Dpm1 (Dolichol-phosphate mannosyltransferase subunit 1), Drosophila melanogaster

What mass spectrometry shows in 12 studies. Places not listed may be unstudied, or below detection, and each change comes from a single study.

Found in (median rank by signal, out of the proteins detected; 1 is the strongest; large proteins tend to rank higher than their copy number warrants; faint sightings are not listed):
- male accessory gland [no. 470 of 1500 (1 study)]
- S2R+ cells [no. 1200 of 4200 (1 study)]
- prepupa [no. 1800 of 6900 (1 study)]
- midgut [no. 990 of 1900 (2 studies, 920 to 1100)]
- larva [no. 2500 of 5100 (2 studies, 2300 to 2800)]
- testis [no. 2800 of 5700 (1 study)]
- head [no. 2900 of 5300 (3 studies, 2500 to 2900)]

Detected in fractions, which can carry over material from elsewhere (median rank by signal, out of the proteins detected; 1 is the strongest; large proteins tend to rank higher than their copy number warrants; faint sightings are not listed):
- S2 cells, lipid droplets [no. 450 of 4100 (1 study)]
- L2-4 cells, membranes [no. 490 of 3900 (1 study)]
- L2-4 cells, final pellet [no. 560 of 3300 (1 study)]
- L2-4 cells, soluble nuclear extract [no. 770 of 3800 (1 study)]
- L2-4 cells, chromatin [no. 950 of 3400 (1 study)]